# Arabidopsis thaliana leaf proteome: NHP-accumulating line pNHP1 versus wild type [1-300 of 1203]

This compares leaves of 28-day-old Arabidopsis from a transgenic line engineered to accumulate N-hydroxypipecolic acid (NHP) with leaves from wild-type plants. NHP is a pipecolic-acid derivative that signals systemic acquired resistance, priming salicylic-acid-dependent defences throughout the plant. Persistently high NHP is therefore expected to put leaves into a constitutively defence-primed state.

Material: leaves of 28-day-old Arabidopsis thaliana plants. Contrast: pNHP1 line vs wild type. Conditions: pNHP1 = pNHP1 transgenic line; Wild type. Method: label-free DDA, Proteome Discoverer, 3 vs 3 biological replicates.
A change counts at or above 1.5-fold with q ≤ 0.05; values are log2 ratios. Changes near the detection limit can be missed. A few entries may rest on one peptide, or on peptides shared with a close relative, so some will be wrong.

Of 4227 proteins tested, 746 were higher and 457 lower in “pNHP1” than in “Wild type”.

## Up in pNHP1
Gene	Description	Log2 ratio
VPS20.1	Vacuolar protein sorting-associated protein 20 homolog 1	+5.6
CKL7	Casein kinase 1-like protein 7	+5.2
At5g18470	Curculin-like (Mannose-binding) lectin family protein	+4.9
VSR6	Vacuolar-sorting receptor 6	+4.6
DMR6	Protein DOWNY MILDEW RESISTANCE 6	+4.6
MDAR3	Monodehydroascorbate reductase 3	+4.6
STP13	Sugar transport protein 13	+4.4
At1g13470	Protein of unknown function (DUF1262)	+3.9
CHI	Endochitinase CHI	+3.9
At2g14610	Pathogenesis-related protein 1	+3.9
DLO1	Protein DMR6-LIKE OXYGENASE 1	+3.8
TIC56	Protein TIC 56, chloroplastic	+3.8
At1g68300	Adenine nucleotide alpha hydrolases-like superfamily protein	+3.8
PLP2	Patatin-like protein 2	+3.7
SRC2	Protein SRC2 homolog	+3.7
At3g28540	AAA-ATPase At3g28540	+3.5
VSR7	Vacuolar-sorting receptor 7	+3.5
At4g39680	SAP domain-containing protein	+3.5
BG2	Glucan endo-1,3-beta-glucosidase, acidic isoform	+3.5
AMT1-1	Ammonium transporter 1 member 1	+3.5
EGC2	EG45-like domain containing protein 2	+3.4
At1g75040	Pathogenesis-related protein 5	+3.4
EDS1	Protein EDS1	+3.4
APUM2	Pumilio homolog 2	+3.4
CRK6	Cysteine-rich receptor-like protein kinase 6	+3.4
MLO2	MLO-like protein 2	+3.3
HSP90-7	Endoplasmin homolog	+3.3
CSD2	Superoxide dismutase [Cu-Zn] 2, chloroplastic	+3.2
PUB1	Probable ubiquitin conjugation factor E4	+3.2
UGT87A2	UDP-glycosyltransferase 87A2	+3.1
RLP23	Receptor like protein 23	+3.1
PAP1	Probable inactive purple acid phosphatase 1	+3.1
PCR1	Protein PLANT CADMIUM RESISTANCE 1	+3.0
CRK40	Cysteine-rich receptor-like protein kinase 40	+3.0
PAD4	Lipase-like PAD4	+3.0
At5g06830	CDK5RAP3 protein homolog	+3.0
CSD1	Superoxide dismutase [Cu-Zn] 1	+3.0
PMAT1	Phenolic glucoside malonyltransferase 1	+2.9
AT1G65540	LETM1-like protein	+2.9
CYP71B15	Bifunctional dihydrocamalexate synthase/camalexin synthase	+2.9
TRX5	Thioredoxin H5	+2.9
RH53	DEAD-box ATP-dependent RNA helicase 53, mitochondrial	+2.8
PME41	Probable pectinesterase/pectinesterase inhibitor 41	+2.8
CRT3	Calreticulin-3	+2.8
AT4G12290	Amine oxidase	+2.8
PDS5A	Sister chromatid cohesion protein PDS5 homolog A	+2.8
At3g20800	Cell differentiation, Rcd1-like protein	+2.7
At1g21630	Calcium-binding EF hand family protein	+2.7
LYK5	Protein LYK5	+2.7
At5g55050	GDSL esterase/lipase At5g55050	+2.7
At1g80930	At1g80930/F23A5_23	+2.7
HEL	Hevein-like preproprotein	+2.6
MIK2	MDIS1-interacting receptor like kinase 2	+2.6
At1g08370	mRNA-decapping enzyme-like protein	+2.6
RPL36AA	Large ribosomal subunit protein eL42z/eL42y	+2.6
LTPG5	Non-specific lipid transfer protein GPI-anchored 5	+2.6
CRK4	Cysteine-rich receptor-like protein kinase 4	+2.6
SYP122	Syntaxin-122	+2.6
RPN13	26S proteasome regulatory subunit RPN13	+2.6
FTSH12	ATP-dependent zinc metalloprotease FTSH 12, chloroplastic	+2.5
CBP60B	Calmodulin-binding protein 60 B	+2.5
CAM7	Calmodulin-7	+2.5
AT1G66410	Calmodulin 4	+2.5
SCPL45	Serine carboxypeptidase-like 45	+2.5
UGT85A1	UDP-glycosyltransferase 85A1	+2.5
GDPD5	Glycerophosphodiester phosphodiesterase GDPD5	+2.5
At4g38550	Arabidopsis phospholipase-like protein (PEARLI 4) family	+2.5
At4g14600	Bet1-like protein At4g14600	+2.5
At2g18690	Expressed protein	+2.5
At1g15790	unknown protein	+2.5
At5g56730	Zinc protease PQQL-like	+2.5
PME17	Probable pectinesterase/pectinesterase inhibitor 17	+2.5
P58IPK	DnaJ protein P58IPK homolog	+2.4
CYP89A9	Cytochrome P450 89A9	+2.4
DPMS1	Dolichol-phosphate mannosyltransferase subunit 1	+2.4
LLP	Lectin-like protein	+2.4
DJ1E	DJ-1 protein homolog E	+2.4
GSTF7	Glutathione S-transferase F7	+2.3
SDR3a	Short-chain dehydrogenase reductase 3a	+2.3
GSTF6	Glutathione S-transferase F6	+2.3
IAN8	Immune-associated nucleotide-binding protein 8	+2.3
NAD-ME1	NAD-dependent malic enzyme 1, mitochondrial	+2.3
TET8	Tetraspanin-8	+2.3
HIR3	Hypersensitive-induced response protein 3	+2.3
At5g04885	Glycosyl hydrolase family protein	+2.3
CRT2	Calreticulin-2	+2.3
NRPB2	DNA-directed RNA polymerase II subunit 2	+2.2
CRRSP38	Cysteine-rich repeat secretory protein 38	+2.2
VPS35A	Vacuolar protein sorting-associated protein 35A	+2.2
At2g43620	Endochitinase At2g43620	+2.2
CRT1	Calreticulin-1	+2.2
GAMMA-ADR	AP-1 complex subunit gamma-1	+2.1
NHL3	NDR1/HIN1-like protein 3	+2.1
At3g19010	2-oxoglutarate (2OG) and Fe(II)-dependent oxygenase superfamily protein	+2.1
At5g55450	Bifunctional inhibitor/lipid-transfer protein/seed storage 2S albumin superfamily protein	+2.1
NUDT6	Nudix hydrolase 6	+2.1
TPC1	Two pore calcium channel protein 1	+2.1
SARD4	Protein SAR DEFICIENT 4	+2.0
BIP3	Heat shock 70 kDa protein BIP3	+2.0
At4g01700	Glycoside hydrolase family 19 catalytic domain-containing protein	+2.0
LTPG13	Non-specific lipid transfer protein GPI-anchored 13	+2.0
At5g45510	Probable disease resistance protein At5g45510	+2.0
CML27	Probable calcium-binding protein CML27	+2.0
Y3IP1	Ycf3-interacting protein 1, chloroplastic	+2.0

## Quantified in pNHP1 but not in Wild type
Gene	Protein	Replicates detected
AT5G44000	GST C-terminal domain-containing protein	3/3
CRWN4	Protein CROWDED NUCLEI 4	3/3
ARI7	Probable E3 ubiquitin-protein ligase ARI7	3/3
RSZ22	Serine/arginine-rich splicing factor RSZ22	3/3
EIF4B1	Eukaryotic translation initiation factor 4B1	3/3
VPS45	Vacuolar protein sorting-associated protein 45 homolog	3/3
At1g02475	Polyketide cyclase/dehydrase and lipid transport superfamily protein	3/3
PER71	Peroxidase 71	3/3
At1g16870	Mitochondrial 28S ribosomal protein S29-like protein	3/3
IBR5	Protein-tyrosine-phosphatase IBR5	3/3
SC35	Serine/arginine-rich splicing factor SC35	3/3
APUM5	Pumilio homolog 5	3/3
TIP41L	TIP41-like protein	3/3
At2g38870	Putative protease inhibitor	3/3
CuAOgamma1	Amine oxidase [copper-containing] gamma 1	3/3
At3g51330	Eukaryotic aspartyl protease family protein	3/3
JAL23	Jacalin-related lectin 23	3/3
AT4G29520	Nucleophosmin	3/3
FTSHI4	Probable inactive ATP-dependent zinc metalloprotease FTSHI 4, chloroplastic	3/3
HCC1	Protein SCO1 homolog 1, mitochondrial	3/3
EXO70B1	Exocyst complex component EXO70B1	3/3
HIPL2	HIPL2 protein	3/3
At2g25520	Probable sugar phosphate/phosphate translocator At2g25520	3/3
JAL34	Jacalin-related lectin 34	3/3
At5g54860	Probable folate-biopterin transporter 4	3/3
FUT4	Probable fucosyltransferase 4	3/3
LHT1	Lysine histidine transporter 1	3/3
At4g22285	Ubiquitin C-terminal hydrolases superfamily protein	3/3
CYP71	Peptidyl-prolyl cis-trans isomerase CYP71	3/3
RLP41	Receptor-like protein 41	3/3
CBSDUFCH1	Putative DUF21 domain-containing protein At3g13070, chloroplastic	3/3
At2g01410	NHL domain-containing protein	3/3
AT5G45500	RNI-like superfamily protein	3/3
UPF2	Regulator of nonsense transcripts UPF2	3/3
CAMTA3	Calmodulin-binding transcription activator 3	3/3
SZE1	Serine/threonine-protein kinase SZE1	3/3
At3g09050	8-amino-7-oxononanoate synthase	3/3
RLP50	Receptor-like protein 50	3/3
AT5G42830	HXXXD-type acyl-transferase family protein	3/3
SPP	Signal peptide peptidase	3/3
At3g14920	Peptide-N4-(N-acetyl-beta-glucosaminyl)asparagine amidase A protein	3/3
At4g15610	CASP-like protein 1D1	3/3
At4g27450	(thale cress) hypothetical protein	3/3
At1g34750	Probable protein phosphatase 2C 10	3/3
At3g57780	Nucleolar-like protein	3/3
BSK3	Serine/threonine-protein kinase BSK3	3/3
FAO4B	Long-chain-alcohol oxidase FAO4B	3/3
CYP71B19	Cytochrome P450 71B19	3/3
At2g14835	Expressed protein	3/3
At2g44240	(thale cress) hypothetical protein	3/3
ZIP11	Zinc transporter 11	3/3
AMY1	Alpha-amylase 1	3/3
At3g51980	ARM repeat superfamily protein	3/3
NAC090	NAC domain-containing protein 90	3/3
At4g09750	NAD(P)-binding Rossmann-fold superfamily protein	3/3
FOX1	Berberine bridge enzyme-like 3	3/3
PTB	Polypyrimidine tract-binding protein homolog 1	3/3
EXL2	Protein EXORDIUM-like 2	3/3
CML35	Probable calcium-binding protein CML35	3/3
PLMT	Phosphatidyl-N-methylethanolamine N-methyltransferase	3/3
SNAP33	SNAP25 homologous protein SNAP33	3/3
APF1	Aspartyl protease family protein 1	3/3
At2g39420	Alpha/beta-Hydrolases superfamily protein	3/3
AT4G36090		3/3
UCH2	Ubiquitin carboxyl-terminal hydrolase 2	3/3
PDCB4	PLASMODESMATA CALLOSE-BINDING PROTEIN 4	3/3
KIN12B	Kinesin-like protein KIN-12B	3/3
UGE5	UDP-glucose 4-epimerase 5	3/3
At1g02360	Chitinase family protein	3/3
At2g44050	6,7-dimethyl-8-ribityllumazine synthase, chloroplastic	3/3
DUR3	Urea-proton symporter DUR3	3/3
At4g10330	Glycine-rich protein	3/3
CYP81F1	Cytochrome P450 81F1	3/3
ICR3	Interactor of constitutive active ROPs 3	3/3
HRD1B	ERAD-associated E3 ubiquitin-protein ligase HRD1B	3/3
UGT73B2	UDP-glucosyl transferase 73B2	3/3
KTI4	Kunitz trypsin inhibitor 4	3/3
PCR2	Protein PLANT CADMIUM RESISTANCE 2	3/3
ARD1	Acireductone dioxygenase 1	3/3
SD17	Receptor-like serine/threonine-protein kinase SD1-7	3/3
At4g01130	GDSL esterase/lipase At4g01130	3/3
NADKC	Calmodulin calcium-dependent NAD kinase	3/3
At5g41100	(thale cress) hypothetical protein	3/3

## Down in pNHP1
Gene	Description	Log2 ratio
COR15A	Protein COLD-REGULATED 15A, chloroplastic	-3.9
COR15B	Protein COLD-REGULATED 15B, chloroplastic	-3.4
At1g35220	unknown protein	-3.2
At2g45180	At2g45180	-3.0
CORI3	Cystine lyase CORI3	-2.9
VSP2	Vegetative storage protein 2	-2.6
XTH32	Probable xyloglucan endotransglucosylase/hydrolase protein 32	-2.5
At4g12980	Cytochrome b561 and DOMON domain-containing protein At4g12980	-2.5
GSNAP	Gamma-soluble NSF attachment protein	-2.4
PDCB1	PLASMODESMATA CALLOSE-BINDING PROTEIN 1	-2.2
At5g48790	LOW PSII ACCUMULATION protein (DUF1995)	-2.1
LSF2	Phosphoglucan phosphatase LSF2, chloroplastic	-2.1
RD29A	Low-temperature-induced 78 kDa protein	-2.1
VPS11	Vacuolar protein-sorting-associated protein 11 homolog	-2.1
RPI4	Probable ribose-5-phosphate isomerase 4, chloroplastic	-2.0
KIN1	Stress-induced protein KIN1	-1.8
At4g23670	Bet v I/Major latex protein domain-containing protein	-1.7
PATL1	Patellin-1	-1.7
ORLIKE	Protein ORANGE-LIKE, chloroplastic	-1.7
KIN2	Stress-induced protein KIN2	-1.7
IPS2	Inositol-3-phosphate synthase isozyme 2	-1.7
CXE5	Probable carboxylesterase 5	-1.7
PATL2	Patellin-2	-1.6
GBSS1	Granule-bound starch synthase 1, chloroplastic/amyloplastic	-1.6
At1g07440	Tropinone reductase homolog At1g07440	-1.6
XTH7	Probable xyloglucan endotransglucosylase/hydrolase protein 7	-1.6
PIP2-1	Aquaporin PIP2-1	-1.6
FLZ6	FCS-Like Zinc finger 6	-1.6
CAS1	Cycloartenol synthase	-1.5
At1g73180	Eukaryotic translation initiation factor 2A	-1.5
CYP74A	Allene oxide synthase, chloroplastic	-1.5
FLA16	Fasciclin-like arabinogalactan protein 16	-1.5
MAP2B	Methionine aminopeptidase 2B	-1.5
LRL2	Transcription factor LRL2	-1.4
At2g32500	At2g32500	-1.4
APR3	5'-adenylylsulfate reductase 3, chloroplastic	-1.4
At4g18440	Adenylosuccinate lyase	-1.4
GSTU17	Glutathione S-transferase U17	-1.4
XTH6	Probable xyloglucan endotransglucosylase/hydrolase protein 6	-1.4
GRXS15	Monothiol glutaredoxin-S15, mitochondrial	-1.4
PDX2	Probable pyridoxal 5'-phosphate synthase subunit PDX2	-1.4
SEOA	Protein SIEVE ELEMENT OCCLUSION A	-1.4
EXLA1	Expansin-like A1	-1.4
At1g36280	Adenylosuccinate lyase	-1.3
AKR4C10	Aldo-keto reductase family 4 member C10	-1.3
At5g66600	Ternary complex factor MIP1, leucine-zipper	-1.3
GAE6	UDP-glucuronate 4-epimerase 6	-1.3
PIP1-3	Aquaporin PIP1-3	-1.3
SS3	Starch synthase 3, chloroplastic/amyloplastic	-1.3
At3g45050	At3g45050	-1.3
At4g36390	CDK5RAP1-like protein	-1.3
At1g75680	Endoglucanase 10	-1.3
HIPP07	Heavy metal-associated isoprenylated plant protein 7	-1.3
PIP2-2	Aquaporin PIP2-2	-1.3
5FCL	5-formyltetrahydrofolate cyclo-ligase, mitochondrial	-1.3
VTC2	GDP-L-galactose phosphorylase 1	-1.3
At5g44410	Berberine bridge enzyme-like 27	-1.3
PUB26	U-box domain-containing protein 26	-1.3
PIP1-1	Aquaporin PIP1-1	-1.3
PIP1-2	Aquaporin PIP1-2	-1.3
GLL23	Inactive GDSL esterase/lipase-like protein 23	-1.3
AT3G15480		-1.3
APR2	5'-adenylylsulfate reductase 2, chloroplastic	-1.3
STN8	Serine/threonine-protein kinase STN8, chloroplastic	-1.3
ATTI6	Defensin-like protein 197	-1.3
At2g19940	Probable N-acetyl-gamma-glutamyl-phosphate reductase, chloroplastic	-1.3
SCPL34	Serine carboxypeptidase-like 34	-1.3
At1g58280	Phosphoglycerate mutase-like protein 2	-1.3
At5g04440	(thale cress) hypothetical protein	-1.3
FOLB2	Dihydroneopterin aldolase 2	-1.2
At2g30720	Uncharacterized protein At2g30720	-1.2
PXG3	Probable peroxygenase 3	-1.2
MOT2	Molybdate transporter 2	-1.2
SK2	Shikimate kinase 2, chloroplastic	-1.2
At5g65840	Thioredoxin superfamily protein	-1.2
At2g34560	(thale cress) hypothetical protein	-1.2
PORB	Protochlorophyllide reductase B, chloroplastic	-1.2
THI1	Thiamine thiazole synthase, chloroplastic	-1.2
At3g50270	Anthranilate N-hydroxycinnamoyl/benzoyltransferase-like protein	-1.2
IPS1	Inositol-3-phosphate synthase isozyme 1	-1.2
At4g09040	Uncharacterized protein AT4g09040	-1.2
At3g19000	2-oxoglutarate (2OG) and Fe(II)-dependent oxygenase superfamily protein	-1.2
PER42	Peroxidase 42	-1.2
AT3G28290		-1.2
At1g01970	Pentatricopeptide repeat-containing protein At1g01970	-1.2
ASN2	Asparagine synthetase [glutamine-hydrolyzing] 2	-1.2
At1g13930	Nodulin-related protein 2	-1.1
At1g28600	GDSL esterase/lipase At1g28600	-1.1
At5g50115	Molecular chaperone Hsp40/DnaJ family protein	-1.1
AT3G27160	Ribosomal protein S21 family protein	-1.1
CYS3	Cysteine proteinase inhibitor 3	-1.1
F3H	Naringenin,2-oxoglutarate 3-dioxygenase	-1.1
At4g09620	Mitochondrial transcription termination factor family protein	-1.1
BGAL2	Beta-galactosidase 2	-1.1
BCA5	Beta carbonic anhydrase 5, chloroplastic	-1.1
At1g65230	Transmembrane protein, putative (DUF2358)	-1.1
At3g61080	Protein-ribulosamine 3-kinase, chloroplastic	-1.1
At5g15870	Glycosyl hydrolase family 81 protein	-1.1
DDI1	Protein DNA-DAMAGE INDUCIBLE 1	-1.1
LTP7	Non-specific lipid-transfer protein 7	-1.1
GNAT10	GCN5-related N-acetyltransferase 10, chloroplastic	-1.1
TOL2	TOM1-like protein 2	-1.1
PDF2.2	Defensin-like protein 2	-1.1
At2g05310	Expressed protein	-1.1

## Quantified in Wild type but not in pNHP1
Gene name	Protein name	Replicates detected
ANN4	Annexin D4	3/3
UGT76C2	UDP-glycosyltransferase 76C2	3/3
EXPA11	Expansin-A11	3/3
VAR3	Zinc finger protein VAR3, chloroplastic	3/3
SDC	Serine decarboxylase	3/3
At5g06770	Zinc finger CCCH domain-containing protein 52	3/3
At1g27030	2-oxoadipate dioxygenase/decarboxylase	3/3
At5g11610	Exostosin family protein	3/3
SP1L3	Protein SPIRAL1-like 3	3/3

Salicylic-acid and defence markers rise steeply. Pathogenesis-related protein 1, PR5, the acidic beta-1,3-glucanase BG2, endochitinase CHI, EDS1 and the SA 5-hydroxylase DMR6 all go up 10 to 25-fold. On the other side, the cold-responsive proteins COR15A, COR15B, RD29A, KIN1 and KIN2 fall, as do the jasmonate-associated VSP2 and CORI3, consistent with the familiar antagonism between salicylate and jasmonate signalling. A second independent transgenic line shows the same shift, which argues against an insertion-site effect.